== CKL8 – Casein kinase 1-like protein 8, Arabidopsis thaliana ==

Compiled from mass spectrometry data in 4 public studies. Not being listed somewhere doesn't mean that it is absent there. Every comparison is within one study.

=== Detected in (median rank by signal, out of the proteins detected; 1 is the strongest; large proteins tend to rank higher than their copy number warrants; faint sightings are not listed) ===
- root; rank 3700 of 7800 (2 studies, 3000 to 4300)
- whole plant; rank 5700 of 10000 (1 study)

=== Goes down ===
- nitrogen starvation vs control with nitrogen, in Arabidopsis thaliana Col-0 plants: 2.4× (n=4)
- nitrogen starvation vs control with nitrogen, in atg7 knockout, in Arabidopsis thaliana plants: 4.2× (n=4)